Rattus norvegicus Forkhead box J3 (Foxj3) [A0A0G2JWM4]

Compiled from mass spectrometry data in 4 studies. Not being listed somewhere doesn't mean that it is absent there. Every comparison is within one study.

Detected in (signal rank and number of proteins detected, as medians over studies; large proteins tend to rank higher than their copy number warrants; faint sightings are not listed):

- INS-1E cells [no. 2200 of 10000 (1 study)]
- hippocampus [no. 5900 of 8900 (2 studies, 5400 to 6400)]

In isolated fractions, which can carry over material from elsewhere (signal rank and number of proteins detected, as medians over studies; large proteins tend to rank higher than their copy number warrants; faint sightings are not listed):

- INS-1E cells, cytoplasm [no. 1600 of 6800 (1 study)]
- INS-1E cells, membranes [no. 2100 of 9300 (1 study)]

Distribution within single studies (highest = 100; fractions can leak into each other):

- fractions of INS-1E cells: cytoplasm 100, whole 64, membranes 58, nucleus 17

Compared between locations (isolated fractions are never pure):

- nucleus vs total lysate [Rattus norvegicus INS-1E cells]: 3.7× lower (n=3)

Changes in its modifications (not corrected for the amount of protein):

- S236 phosphorylation (A0A0G2JWM4): hyperosmotic stress vs untreated [differentiated rat L6 myotubes]: 1.9× higher (n=3)